# Mus musculus WD repeat-containing and planar cell polarity effector protein fritz homolog (Wdpcp)

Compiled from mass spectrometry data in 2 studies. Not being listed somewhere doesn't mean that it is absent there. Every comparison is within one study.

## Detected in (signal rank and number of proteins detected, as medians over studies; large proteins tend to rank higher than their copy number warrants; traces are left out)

• N9 microglia; no. 3800 of 6300 (1 study)
• NSC-34 cells; no. 4100 of 6300 (1 study)

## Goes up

• kidney of C57BL/6J mice | 4 weeks vs 1 week of age | 2.5× (n=10)